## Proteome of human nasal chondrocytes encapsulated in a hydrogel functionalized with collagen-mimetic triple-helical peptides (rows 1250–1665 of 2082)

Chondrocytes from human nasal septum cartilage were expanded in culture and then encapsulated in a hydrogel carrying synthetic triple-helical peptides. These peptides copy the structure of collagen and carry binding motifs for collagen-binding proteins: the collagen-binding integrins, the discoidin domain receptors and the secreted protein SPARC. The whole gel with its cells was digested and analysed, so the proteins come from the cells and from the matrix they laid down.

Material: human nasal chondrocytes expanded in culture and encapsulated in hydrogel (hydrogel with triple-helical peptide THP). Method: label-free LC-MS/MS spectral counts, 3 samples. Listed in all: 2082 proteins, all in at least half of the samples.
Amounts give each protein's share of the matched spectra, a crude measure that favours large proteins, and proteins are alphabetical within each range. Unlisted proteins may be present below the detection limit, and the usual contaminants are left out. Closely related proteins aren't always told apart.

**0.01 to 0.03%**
AAK1 (AP2-associated protein kinase 1); ABCC1 (Multidrug resistance-associated protein 1); ABHD14B (Putative protein-lysine deacylase ABHD14B); ABR (Active breakpoint cluster region-related protein); ABRAXAS2 (BRISC complex subunit Abraxas 2); ACOT1 (Acyl-coenzyme A thioesterase 1); ACSF2 (Medium-chain acyl-CoA ligase ACSF2, mitochondrial); ACSS2 (Acetyl-coenzyme A synthetase, cytoplasmic); ADAM9 (Disintegrin and metalloproteinase domain-containing protein 9); ADAMTS1 (A disintegrin and metalloproteinase with thrombospondin motifs 1); ADSL (Adenylosuccinate lyase); AFG3L2 (Mitochondrial inner membrane m-AAA protease component AFG3L2); AGFG1 (Arf-GAP domain and FG repeat-containing protein 1); AHSA1 (Activator of 90 kDa heat shock protein ATPase homolog 1); AIMP2 (Aminoacyl tRNA synthase complex-interacting multifunctional protein 2); AKR1C3 (Aldo-keto reductase family 1 member C3); ALDH16A1 (Aldehyde dehydrogenase family 16 member A1); ALDH2 (Aldehyde dehydrogenase, mitochondrial); ALG9 (Alpha-1,2-mannosyltransferase ALG9); ALYREF (THO complex subunit 4); ANGPTL2 (Angiopoietin-related protein 2); AP3B1 (AP-3 complex subunit beta-1).
AP3D1 (AP-3 complex subunit delta-1); APEH (Acylamino-acid-releasing enzyme); API5 (Apoptosis inhibitor 5); ARF5 (ADP-ribosylation factor 5); ARFGEF2 (Brefeldin A-inhibited guanine nucleotide-exchange protein 2); ARHGAP21 (Rho GTPase-activating protein 21); ARHGEF40 (Rho guanine nucleotide exchange factor 40); ASL (Argininosuccinate lyase); ATP13A1 (Endoplasmic reticulum transmembrane helix translocase); ATP5PO (ATP synthase peripheral stalk subunit OSCP, mitochondrial); ATXN2 (Ataxin-2); BANF1 (Barrier-to-autointegration factor); BASP1 (Brain acid soluble protein 1); BCAT1 (Branched-chain-amino-acid aminotransferase, cytosolic); BDH2 (Dehydrogenase/reductase SDR family member 6); BIN1 (Myc box-dependent-interacting protein 1); BLVRA (Biliverdin reductase A); BPGM (Bisphosphoglycerate mutase); BPNT2 (Golgi-resident adenosine 3',5'-bisphosphate 3'-phosphatase); BTF3 (Transcription factor BTF3); BUB3 (Mitotic checkpoint protein BUB3); C1QTNF3 (Complement C1q tumor necrosis factor-related protein 3).
C1S (Complement C1s subcomponent); CA9 (Carbonic anhydrase 9); CACNA2D1 (Voltage-dependent calcium channel subunit alpha-2/delta-1); CAPN1 (Calpain-1 catalytic subunit); CAPNS1 (Calpain small subunit 1); CAPZA2 (F-actin-capping protein subunit alpha-2); CAVIN3 (Caveolae-associated protein 3); CCAR1 (Cell division cycle and apoptosis regulator protein 1); CCS (Copper chaperone for superoxide dismutase); CD151 (CD151 antigen); CD63 (CD63 antigen); CD9 (CD9 antigen); CDH11 (Cadherin-11); CDKN2AIP (CDKN2A-interacting protein); CFL2 (Cofilin-2); CHADL (Chondroadherin-like protein); CHCHD3 (MICOS complex subunit MIC19); CHD4 (Chromodomain-helicase-DNA-binding protein 4); CHID1 (Chitinase domain-containing protein 1); CIAPIN1 (Anamorsin); CLASP1 (CLIP-associating protein 1); CLCC1 (Chloride channel CLIC-like protein 1).
CLEC11A (C-type lectin domain family 11 member A); CLINT1 (Clathrin interactor 1); CLPTM1 (Putative lipid scramblase CLPTM1); CMAS (N-acylneuraminate cytidylyltransferase); CNMD (Leukocyte cell-derived chemotaxin 1); COL8A1 (Collagen alpha-1(VIII) chain); COL9A2 (Collagen alpha-2(IX) chain); COPE (Coatomer subunit epsilon); COPS5 (COP9 signalosome complex subunit 5); COPZ1 (Coatomer subunit zeta-1); COPZ2 (Coatomer subunit zeta-2); COX5B (Cytochrome c oxidase subunit 5B, mitochondrial); CP (Ceruloplasmin); CPNE1 (Copine-1); CPSF7 (Cleavage and polyadenylation specificity factor subunit 7); CRK (Adapter molecule crk); CRKL (Crk-like protein); CSK (Tyrosine-protein kinase CSK); CST3 (Cystatin-C); CSTF2 (Cleavage stimulation factor subunit 2); CTHRC1 (Collagen triple helix repeat-containing protein 1); CUL3 (Cullin-3).
CUL4B (Cullin-4B); CYBRD1 (Plasma membrane ascorbate-dependent reductase CYBRD1); CYC1 (Cytochrome c1, heme protein, mitochondrial); CZIB (CXXC motif containing zinc binding protein); DCTN4 (Dynactin subunit 4); DCXR (L-xylulose reductase); DDAH1 (N(G),N(G)-dimethylarginine dimethylaminohydrolase 1); DDR2 (Discoidin domain-containing receptor 2); DDT (D-dopachrome decarboxylase); DDX19A (ATP-dependent RNA helicase DDX19A); DDX24 (ATP-dependent RNA helicase DDX24); DDX42 (ATP-dependent RNA helicase DDX42); DDX46 (Probable ATP-dependent RNA helicase DDX46); DDX6 (Probable ATP-dependent RNA helicase DDX6); DENR (Density-regulated protein); DHCR7 (7-dehydrocholesterol reductase); DHRS1 (Dehydrogenase/reductase SDR family member 1); DIP2B (Disco-interacting protein 2 homolog B); DKK3 (Dickkopf-related protein 3); DLAT (Dihydrolipoyllysine-residue acetyltransferase component of pyruvate dehydrogenase complex, mitochondrial); DNAJB1 (DnaJ homolog subfamily B member 1); DNAJC1 (DnaJ homolog subfamily C member 1).
DNM2 (Dynamin-2); DOCK7 (Dedicator of cytokinesis protein 7); DUT (Deoxyuridine 5'-triphosphate nucleotidohydrolase, mitochondrial); ECHS1 (Enoyl-CoA hydratase, mitochondrial); EDF1 (Endothelial differentiation-related factor 1); EFEMP1 (EGF-containing fibulin-like extracellular matrix protein 1); EHBP1 (EH domain-binding protein 1); EHD1 (EH domain-containing protein 1); EIF2AK2 (Interferon-induced, double-stranded RNA-activated protein kinase); EIF2B3 (Translation initiation factor eIF2B subunit gamma); EIF3J (Eukaryotic translation initiation factor 3 subunit J); EIF3K (Eukaryotic translation initiation factor 3 subunit K); EIF4A2 (Eukaryotic initiation factor 4A-II); EIF4G2 (Eukaryotic translation initiation factor 4 gamma 2); ELMO2 (Engulfment and cell motility protein 2); EMC2 (ER membrane protein complex subunit 2); EML3 (Echinoderm microtubule-associated protein-like 3); ENDOD1 (Endonuclease domain-containing 1 protein); ENO3 (Beta-enolase); EPDR1 (Mammalian ependymin-related protein 1); EPS15L1 (Epidermal growth factor receptor substrate 15-like 1); ERGIC1 (Endoplasmic reticulum-Golgi intermediate compartment protein 1).
ERLIN1 (Erlin-1); ESYT2 (Extended synaptotagmin-2); FAM98A (Protein FAM98A); FAM98B (Protein FAM98B); FBL (rRNA 2'-O-methyltransferase fibrillarin); FEN1 (Flap endonuclease 1); FIP1L1 (Pre-mRNA 3'-end-processing factor FIP1); FKBP11 (Peptidyl-prolyl cis-trans isomerase FKBP11); FKBP14 (Peptidyl-prolyl cis-trans isomerase FKBP14); FKBP15 (FK506-binding protein 15); FKBP8 (Peptidyl-prolyl cis-trans isomerase FKBP8); FMNL3 (Formin-like protein 3); FNDC3A (Fibronectin type-III domain-containing protein 3A); FXR1 (RNA-binding protein FXR1); GALNT1 (Polypeptide N-acetylgalactosaminyltransferase 1); GAPVD1 (GTPase-activating protein and VPS9 domain-containing protein 1); GCC2 (GRIP and coiled-coil domain-containing protein 2); GGH (Gamma-glutamyl hydrolase); GIGYF2 (GRB10-interacting GYF protein 2); GMPPA (Mannose-1-phosphate guanylyltransferase regulatory subunit alpha); GNB1 (Guanine nucleotide-binding protein G(I)/G(S)/G(T) subunit beta-1); GNG12 (Guanine nucleotide-binding protein G(I)/G(S)/G(O) subunit gamma-12).
GNL1 (Guanine nucleotide-binding protein-like 1); GNPDA2 (Glucosamine-6-phosphate deaminase 2); GNPNAT1 (Glucosamine 6-phosphate N-acetyltransferase); GOLGA5 (Golgin subfamily A member 5); GOPC (Golgi-associated PDZ and coiled-coil motif-containing protein); GPX7 (Glutathione peroxidase 7); GPX8 (Probable glutathione peroxidase 8); GSK3B (Glycogen synthase kinase-3 beta); GSR (Glutathione reductase, mitochondrial); GSTK1 (Glutathione S-transferase kappa 1); GSTM2 (Glutathione S-transferase Mu 2); HCFC1 (Host cell factor 1); HEBP1 (Heme-binding protein 1); HGS (Hepatocyte growth factor-regulated tyrosine kinase substrate); HIBADH (3-hydroxyisobutyrate dehydrogenase, mitochondrial); HINT1 (Adenosine 5'-monophosphoramidase HINT1); HIP1 (Huntingtin-interacting protein 1); HLA-A (HLA class I histocompatibility antigen, A alpha chain); HMGN1 (Non-histone chromosomal protein HMG-14); HOOK3 (Protein Hook homolog 3); IDE (Insulin-degrading enzyme); IDI1 (Isopentenyl-diphosphate Delta-isomerase 1).
IL17B (Interleukin-17B); INS (Insulin); IPO7 (Importin-7); ITGB5 (Integrin beta-5); ITGBL1 (Integrin beta-like protein 1); ITPRID2 (Protein ITPRID2); JUP (Junction plakoglobin); KANK2 (KN motif and ankyrin repeat domain-containing protein 2); KPNA2 (Importin subunit alpha-1); KRAS (GTPase KRas); LAMP1 (Lysosome-associated membrane glycoprotein 1); LANCL1 (Glutathione S-transferase LANCL1); LEMD2 (LEM domain-containing protein 2); LEMD3 (Inner nuclear membrane protein Man1); LIMS1 (LIM and senescent cell antigen-like-containing domain protein 1); LMF2 (Lipase maturation factor 2); LNPK (Endoplasmic reticulum junction formation protein lunapark); LOXL1 (Lysyl oxidase homolog 1); LUC7L3 (Luc7-like protein 3); LUZP1 (Leucine zipper protein 1); M6PR (Cation-dependent mannose-6-phosphate receptor); MAP4K5 (Mitogen-activated protein kinase kinase kinase kinase 5).
MAT2B (Methionine adenosyltransferase 2 subunit beta); MCM3 (DNA replication licensing factor MCM3); MCTS1 (Malignant T-cell-amplified sequence 1); METAP1 (Methionine aminopeptidase 1); MIF (Macrophage migration inhibitory factor); MPRIP (Myosin phosphatase Rho-interacting protein); MSH2 (DNA mismatch repair protein Msh2); MSI2 (RNA-binding protein Musashi homolog 2); MT-CO2 (Cytochrome c oxidase subunit 2); MT1E (Metallothionein-1E); MTCH2 (Mitochondrial carrier homolog 2); MTR (Methionine synthase); MYBBP1A (Myb-binding protein 1A); NAA15 (N-alpha-acetyltransferase 15, NatA auxiliary subunit); NAA50 (N-alpha-acetyltransferase 50); NAV1 (Neuron navigator 1); NCEH1 (Neutral cholesterol ester hydrolase 1); NCKAP1 (Nck-associated protein 1); NDUFA10 (NADH dehydrogenase [ubiquinone] 1 alpha subcomplex subunit 10, mitochondrial); NDUFV1 (NADH dehydrogenase [ubiquinone] flavoprotein 1, mitochondrial); NEK9 (Serine/threonine-protein kinase Nek9); NENF (Neudesin).
NHERF2 (Na(+)/H(+) exchange regulatory cofactor NHE-RF2); NMT2 (Glycylpeptide N-tetradecanoyltransferase 2); NPC2 (NPC intracellular cholesterol transporter 2); NPLOC4 (Nuclear protein localization protein 4 homolog); NQO2 (Ribosyldihydronicotinamide dehydrogenase [quinone]); NRBP1 (Nuclear receptor-binding protein); NSDHL (Sterol-4-alpha-carboxylate 3-dehydrogenase, decarboxylating); NSUN2 (RNA cytosine C(5)-methyltransferase NSUN2); NUDCD1 (NudC domain-containing protein 1); NUDCD2 (NudC domain-containing protein 2); OPTN (Optineurin); PABPN1 (Polyadenylate-binding protein 2); PAFAH1B2 (Platelet-activating factor acetylhydrolase IB subunit alpha2); PAFAH1B3 (Platelet-activating factor acetylhydrolase IB subunit alpha1); PAK2 (Serine/threonine-protein kinase PAK 2); PALM2AKAP2 (PALM2-AKAP2 fusion protein); PARVA (Alpha-parvin); PCYT2 (Ethanolamine-phosphate cytidylyltransferase); PDCD4 (Programmed cell death protein 4); PDXDC1 (Pyridoxal-dependent decarboxylase domain-containing protein 1); PEA15 (Astrocytic phosphoprotein PEA-15); PEF1 (Peflin).
PFAS (Phosphoribosylformylglycinamidine synthase); PFDN1 (Prefoldin subunit 1); PFDN6 (Prefoldin subunit 6); PFN2 (Profilin-2); PGK2 (Phosphoglycerate kinase 2); PGRMC2 (Membrane-associated progesterone receptor component 2); PHF5A (PHD finger-like domain-containing protein 5A); PICALM (Phosphatidylinositol-binding clathrin assembly protein); PIP4K2A (Phosphatidylinositol 5-phosphate 4-kinase type-2 alpha); PITHD1 (PITH domain-containing protein 1); PITPNA (Phosphatidylinositol transfer protein alpha isoform); PLAUR (Urokinase plasminogen activator surface receptor); PLBD2 (Putative phospholipase B-like 2); PLCG1 (1-phosphatidylinositol 4,5-bisphosphate phosphodiesterase gamma-1); PLEKHO2 (Pleckstrin homology domain-containing family O member 2); POFUT1 (GDP-fucose protein O-fucosyltransferase 1); POGLUT2 (Protein O-glucosyltransferase 2); POLDIP3 (Polymerase delta-interacting protein 3); POTEF (POTE ankyrin domain family member F); PPIC (Peptidyl-prolyl cis-trans isomerase C); PPIF (Peptidyl-prolyl cis-trans isomerase F, mitochondrial); PPIG (Peptidyl-prolyl cis-trans isomerase G).
PPIL1 (Peptidyl-prolyl cis-trans isomerase-like 1); PPP1CB (Serine/threonine-protein phosphatase PP1-beta catalytic subunit); PPP1R2 (Protein phosphatase inhibitor 2); PPP5C (Serine/threonine-protein phosphatase 5); PPP6R3 (Serine/threonine-protein phosphatase 6 regulatory subunit 3); PRAF2 (PRA1 family protein 2); PRKACA (cAMP-dependent protein kinase catalytic subunit alpha); PRNP (Major prion protein); PRPF19 (Pre-mRNA-processing factor 19); PRPF6 (Pre-mRNA-processing factor 6); PRRC1 (Protein PRRC1); PRRC2C (Protein PRRC2C); PSMB3 (Proteasome subunit beta type-3); PSMD10 (26S proteasome non-ATPase regulatory subunit 10); PSMD14 (26S proteasome non-ATPase regulatory subunit 14); PSMD5 (26S proteasome non-ATPase regulatory subunit 5); PSMD9 (26S proteasome non-ATPase regulatory subunit 9); PSME3 (Proteasome activator complex subunit 3); PTGR1 (Prostaglandin reductase 1); PTPA (Serine/threonine-protein phosphatase 2A activator); PTPN23 (Tyrosine-protein phosphatase non-receptor type 23); PTX3 (Pentraxin-related protein PTX3).
PURA (Transcriptional activator protein Pur-alpha); PVR (Poliovirus receptor); PYGM (Glycogen phosphorylase, muscle form); PYM1 (Partner of Y14 and mago); QDPR (Dihydropteridine reductase); QSOX1 (Sulfhydryl oxidase 1); RAB11FIP5 (Rab11 family-interacting protein 5); RAB21 (Ras-related protein Rab-21); RAB35 (Ras-related protein Rab-35); RAB5A (Ras-related protein Rab-5A); RAB8A (Ras-related protein Rab-8A); RABGAP1 (Rab GTPase-activating protein 1); RANBP1 (Ran-specific GTPase-activating protein); RANBP3 (Ran-binding protein 3); RAVER1 (Ribonucleoprotein PTB-binding 1); RBM15 (RNA-binding protein 15); RBM25 (RNA-binding protein 25); RBM3 (RNA-binding protein 3); RBM39 (RNA-binding protein 39); RBM4 (RNA-binding protein 4); RBM8A (RNA-binding protein 8A); REEP5 (Receptor expression-enhancing protein 5).
RFLNA (Refilin-A); RGS3 (Regulator of G-protein signaling 3); RIC8A (Chaperone Ric-8A); RPA1 (Replication protein A 70 kDa DNA-binding subunit); RPE (Ribulose-phosphate 3-epimerase); RPL29 (Large ribosomal subunit protein eL29); RPL35 (Large ribosomal subunit protein uL29); RPS24 (Small ribosomal subunit protein eS24); RSU1 (Ras suppressor protein 1); RTN4 (Reticulon-4); RUFY1 (RUN and FYVE domain-containing protein 1); S100A8 (Protein S100-A8); SART3 (Spliceosome associated factor 3, U4/U6 recycling protein); SCAMP3 (Secretory carrier-associated membrane protein 3); SCYL1 (N-terminal kinase-like protein); SDCBP (Syntenin-1); SDF2 (Stromal cell-derived factor 2); SEC11A (Signal peptidase complex catalytic subunit SEC11A); SEC23B (Protein transport protein Sec23B); SEC63 (Translocation protein SEC63 homolog); SEL1L (Protein sel-1 homolog 1); SEPTIN10 (Septin-10).
SEPTIN8 (Septin-8); SERPINA3 (Alpha-1-antichymotrypsin); SERPINB1 (Leukocyte elastase inhibitor); SERPINE1 (Plasminogen activator inhibitor 1); SERPING1 (Plasma protease C1 inhibitor); SETD7 (Histone-lysine N-methyltransferase SETD7); SFN (14-3-3 protein sigma); SFXN1 (Sideroflexin-1); SH3GLB1 (Endophilin-B1); SIRT5 (NAD-dependent protein deacylase sirtuin-5, mitochondrial); SLC16A1 (Monocarboxylate transporter 1); SLC16A3 (Monocarboxylate transporter 4); SLC25A24 (Mitochondrial adenyl nucleotide antiporter SLC25A24); SLC25A6 (ADP/ATP translocase 3); SLC35B2 (Adenosine 3'-phospho 5'-phosphosulfate transporter 1); SLC39A14 (Metal cation symporter ZIP14); SMAP (Small acidic protein); SMC3 (Structural maintenance of chromosomes protein 3); SMOC2 (SPARC-related modular calcium-binding protein 2); SMS (Spermine synthase); SMU1 (WD40 repeat-containing protein SMU1); SNRPA1 (U2 small nuclear ribonucleoprotein A').
SNRPD3 (Small nuclear ribonucleoprotein Sm D3); SNTB2 (Beta-2-syntrophin); SNX2 (Sorting nexin-2); SNX5 (Sorting nexin-5); SNX9 (Sorting nexin-9); SP7 (Transcription factor Sp7); SPCS2 (Signal peptidase complex subunit 2); sp[14]; sp[27]; sp[30]; SRGAP2 (SLIT-ROBO Rho GTPase-activating protein 2); SRI (Sorcin); SRPX (Sushi repeat-containing protein SRPX); SRPX2 (Sushi repeat-containing protein SRPX2); SRRM1 (Serine/arginine repetitive matrix protein 1); SSBP1 (Single-stranded DNA-binding protein, mitochondrial); SSR3 (Translocon-associated protein subunit gamma); STAT3 (Signal transducer and activator of transcription 3); STK39 (STE20/SPS1-related proline-alanine-rich protein kinase); STT3B (Dolichyl-diphosphooligosaccharide--protein glycosyltransferase subunit STT3B); STX7 (Syntaxin-7); STXBP1 (Syntaxin-binding protein 1).
SUSD2 (Sushi domain-containing protein 2); TCOF1 (Treacle protein); TECR (Very-long-chain enoyl-CoA reductase); TFG (Protein TFG); THOP1 (Thimet oligopeptidase); TIMP3 (Metalloproteinase inhibitor 3); TIPRL (TIP41-like protein); TLN2 (Talin-2); TM9SF3 (Transmembrane 9 superfamily member 3); TM9SF4 (Transmembrane 9 superfamily member 4); TMEM263 (Transmembrane protein 263); TMF1 (TATA element modulatory factor); TMOD3 (Tropomodulin-3); TNFRSF11B (Tumor necrosis factor receptor superfamily member 11B); TPM3 (Tropomyosin alpha-3 chain); TRAPPC3 (Trafficking protein particle complex subunit 3); TRMT112 (Multifunctional methyltransferase subunit TRM112-like protein); TRPS1 (Zinc finger transcription factor Trps1); TSN (Translin); TSNAX (Translin-associated protein X); TTC1 (Tetratricopeptide repeat protein 1); TXNDC12 (Thioredoxin domain-containing protein 12).
TYMP (Thymidine phosphorylase); UACA (Uveal autoantigen with coiled-coil domains and ankyrin repeats); UBE2K (Ubiquitin-conjugating enzyme E2 K); UBE2O ((E3-independent) E2 ubiquitin-conjugating enzyme); UBE2V2 (Ubiquitin-conjugating enzyme E2 variant 2); UBFD1 (Ubiquitin domain-containing protein UBFD1); UFM1 (Ubiquitin-fold modifier 1); UROD (Uroporphyrinogen decarboxylase); VAPB (Vesicle-associated membrane protein-associated protein B/C); VPS26A (Vacuolar protein sorting-associated protein 26A); VPS29 (Vacuolar protein sorting-associated protein 29); VPS4B (Vacuolar protein sorting-associated protein 4B); WASHC2A (WASH complex subunit 2A); WDR18 (WD repeat-containing protein 18); WNT5B (Protein Wnt-5b); XPO7 (Exportin-7); XRN2 (5'-3' exoribonuclease 2); YTHDF3 (YTH domain-containing family protein 3); ZMPSTE24 (CAAX prenyl protease 1 homolog); ZNF428 (Zinc finger protein 428).